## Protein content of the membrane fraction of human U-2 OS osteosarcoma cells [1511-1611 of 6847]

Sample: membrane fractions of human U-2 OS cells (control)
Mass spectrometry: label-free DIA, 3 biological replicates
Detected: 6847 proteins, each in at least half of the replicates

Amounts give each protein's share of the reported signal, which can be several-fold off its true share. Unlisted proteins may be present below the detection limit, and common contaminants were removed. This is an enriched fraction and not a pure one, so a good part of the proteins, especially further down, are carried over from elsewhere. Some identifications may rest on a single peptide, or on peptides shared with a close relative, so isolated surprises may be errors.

Gene	Protein name	Abundance (ppm)	Detected in	Known location
DPY30	Protein dpy-30 homolog	100	3/3	nucleus and Golgi
GALNS	N-acetylgalactosamine-6-sulfatase	100	3/3	lysosome
STX12	Syntaxin-12	100	3/3	endosome membrane and Golgi
COQ8B	Atypical kinase COQ8B, mitochondrial	100	3/3	mitochondrion and cytoplasm
HARS1	Histidine--tRNA ligase, cytoplasmic	100	3/3	cytoplasm
PRORP	Mitochondrial ribonuclease P catalytic subunit	100	3/3	mitochondrion
THRAP3	Thyroid hormone receptor-associated protein 3	100	3/3	nucleus and nucleoplasm
PLP2	Proteolipid protein 2	100	3/3	membrane
RFC4	Replication factor C subunit 4	100	3/3	nucleus
TCIRG1	V-type proton ATPase 116 kDa subunit a 3	100	3/3	membrane
PRKCI	Protein kinase C iota type	100	3/3	cytoplasm and membrane
NOP53	Ribosome biogenesis protein NOP53	100	3/3	nucleus and nucleolus
ARPC5L	Actin-related protein 2/3 complex subunit 5-like protein	100	3/3	cytoplasm and cytoskeleton
XAB2	Pre-mRNA-splicing factor SYF1	100	3/3	nucleus
DNAJA3	DnaJ homolog subfamily A member 3, mitochondrial	100	3/3	mitochondrion and cytoplasm
CD109	CD109 antigen	100	3/3	cell membrane
TM9SF2	Transmembrane 9 superfamily member 2	100	3/3	endosome membrane and Golgi
SQLE	Squalene monooxygenase	100	3/3	microsome membrane and endoplasmic reticulum
NXF1	Nuclear RNA export factor 1	100	3/3	nucleus and nucleoplasm
GAA	Lysosomal alpha-glucosidase	100	3/3	lysosome
SNU13	NHP2-like protein 1	100	3/3	nucleus and nucleolus
PSMC1	26S proteasome regulatory subunit 4	99	3/3	cytoplasm and nucleus
CNN1	Calponin-1	99	3/3	
CGGBP1	CGG triplet repeat-binding protein 1	99	3/3	nucleus
RRAS2	Ras-related protein R-Ras2	99	3/3	cell membrane and Golgi
EIF2S1	Eukaryotic translation initiation factor 2 subunit 1	99	3/3	cytoplasm and stress granule
TGFB2	Transforming growth factor beta-2 proprotein	99	3/3	secreted and extracellular space
POLR2I	DNA-directed RNA polymerase II subunit RPB9	99	3/3	nucleus and nucleolus
PEX19	Peroxisomal biogenesis factor 19	99	3/3	cytoplasm and peroxisome
GSPT2	Eukaryotic peptide chain release factor GTP-binding subunit ERF3B	99	3/3	cytoplasm
EARS2	Nondiscriminating glutamyl-tRNA synthetase EARS2, mitochondrial	99	3/3	mitochondrion
PSMA5	Proteasome subunit alpha type-5	99	3/3	cytoplasm and nucleus
PITRM1	Presequence protease, mitochondrial	99	3/3	mitochondrion
CTSL	Procathepsin L	99	3/3	lysosome and apical cell membrane
CADM3	Cell adhesion molecule 3	99	3/3	cell membrane and cell junction
PFDN5	Prefoldin subunit 5	99	3/3	nucleus and cytoplasm
MRPL11	Large ribosomal subunit protein uL11m	99	3/3	mitochondrion
DDX42	ATP-dependent RNA helicase DDX42	99	3/3	cytoplasm and nucleus
HCCS	Holocytochrome c-type synthase	99	3/3	mitochondrion and membrane
CPSF1	Cleavage and polyadenylation specificity factor subunit 1	99	3/3	nucleus and nucleoplasm
MCAT	Malonyl-CoA-acyl carrier protein transacylase, mitochondrial	98	3/3	mitochondrion
RCL1	RNA 3'-terminal phosphate cyclase-like protein	98	3/3	nucleus and nucleolus
POFUT2	GDP-fucose protein O-fucosyltransferase 2	98	3/3	endoplasmic reticulum and Golgi
SDHD	Succinate dehydrogenase [ubiquinone] cytochrome b small subunit, mitochondrial	98	3/3	mitochondrion
TENM3	Teneurin-3	98	3/3	cell membrane and cell projection
ALG3	Dol-P-Man:Man(5)GlcNAc(2)-PP-Dol alpha-1,3-mannosyltransferase	98	3/3	endoplasmic reticulum
TMED2	Transmembrane emp24 domain-containing protein 2	98	3/3	cytoplasmic vesicle membrane and cytoplasmic vesicle
CTSZ	Cathepsin Z	98	3/3	lysosome
NF2	Merlin	98	3/3	cell projection and filopodium membrane
AIDA	Axin interactor, dorsalization-associated protein	98	3/3	
CISD2	CDGSH iron-sulfur domain-containing protein 2	98	3/3	endoplasmic reticulum and mitochondrion
NBAS	NBAS subunit of NRZ tethering complex	98	3/3	cytoplasm and endoplasmic reticulum
RBM3	RNA-binding protein 3	98	3/3	nucleus and cytoplasm
COA7	Cytochrome c oxidase assembly factor 7	98	3/3	mitochondrion
CTNNA2	Catenin alpha-2	98	2/3	cell membrane and cytoplasm
LARS1	Leucine--tRNA ligase, cytoplasmic	97	3/3	cytoplasm
WDR3	WD repeat-containing protein 3	97	3/3	nucleus and nucleolus
USP10	Ubiquitin carboxyl-terminal hydrolase 10	97	3/3	cytoplasm and nucleus
P3H4	Endoplasmic reticulum protein SC65	97	3/3	endoplasmic reticulum
MTFP1	Mitochondrial fission process protein 1	97	3/3	mitochondrion
AGPAT2	1-acyl-sn-glycerol-3-phosphate acyltransferase beta	97	3/3	endoplasmic reticulum
NDE1	Nuclear distribution protein nudE homolog 1	97	3/3	cytoplasm and cytoskeleton
CRELD2	Protein disulfide isomerase CRELD2	97	3/3	endoplasmic reticulum
HTATIP2	Protein HTATIP2	97	3/3	cytoplasm
LANCL1	Glutathione S-transferase LANCL1	97	3/3	cytoplasm and cell membrane
PRKCD	Protein kinase C delta type	97	3/3	cytoplasm and perinuclear region
EBNA1BP2	Probable rRNA-processing protein EBP2	97	3/3	nucleus and nucleolus
NDUFB10	NADH dehydrogenase [ubiquinone] 1 beta subcomplex subunit 10	96	3/3	mitochondrion
NUP214	Nuclear pore complex protein Nup214	96	3/3	nucleus and nuclear pore complex
RANBP2	E3 SUMO-protein ligase RanBP2	96	3/3	nucleus and nuclear pore complex
FLOT1	Flotillin-1	96	3/3	cell membrane and endosome
EIF4E	Eukaryotic translation initiation factor 4E	96	3/3	cytoplasm and p-body
BOP1	Ribosome biogenesis protein BOP1	96	3/3	nucleus and nucleolus
ODR4	Protein odr-4 homolog	96	3/3	membrane
APP	Amyloid-beta precursor protein	96	3/3	cell membrane and membrane
PTGES3	Prostaglandin E synthase 3	95	3/3	cytoplasm
PDLIM4	PDZ and LIM domain protein 4	95	3/3	cytoplasm and cytoskeleton
ANXA7	Annexin A7	95	3/3	
ENY2	Transcription and mRNA export factor ENY2	95	3/3	nucleus and nucleoplasm
HARS2	Histidine--tRNA ligase, mitochondrial	95	3/3	mitochondrion
TAGLN3	Transgelin-3	95	3/3	
NT5DC3	5'-nucleotidase domain-containing protein 3	95	3/3	
DDX54	ATP-dependent RNA helicase DDX54	95	3/3	nucleus and nucleolus
DIDO1	Death-inducer obliterator 1	95	3/3	cytoplasm and nucleus
RBM8A	RNA-binding protein 8A	94	3/3	nucleus and cytoplasm
SCAF8	SR-related and CTD-associated factor 8	94	3/3	nucleus
BCAS2	Pre-mRNA-splicing factor SPF27	94	3/3	nucleus and nucleolus
NDUFAF7	Protein arginine methyltransferase NDUFAF7, mitochondrial	94	3/3	mitochondrion
MPHOSPH10	U3 small nucleolar ribonucleoprotein protein MPP10	94	3/3	nucleus and nucleolus
CHP1	Calcineurin B homologous protein 1	94	3/3	nucleus and cytoplasm
SAFB	Scaffold attachment factor B1	94	3/3	nucleus
ABCB7	Iron-sulfur clusters transporter ABCB7, mitochondrial	94	3/3	mitochondrion
EMC3	ER membrane protein complex subunit 3	94	3/3	endoplasmic reticulum
ELMOD2	ELMO domain-containing protein 2	93	3/3	
LPCAT3	Lysophospholipid acyltransferase 5	93	3/3	endoplasmic reticulum
EEA1	Early endosome antigen 1	93	3/3	cytoplasm and early endosome membrane
SRRM2	Serine/arginine repetitive matrix protein 2	93	3/3	nucleus
MISP	Mitotic interactor and substrate of PLK1	93	3/3	cell junction and focal adhesion
CTBP2	C-terminal-binding protein 2	93	3/3	nucleus and synapse
MTERF3	Transcription termination factor 3, mitochondrial	93	3/3	mitochondrion
TECR	Very-long-chain enoyl-CoA reductase	93	3/3	endoplasmic reticulum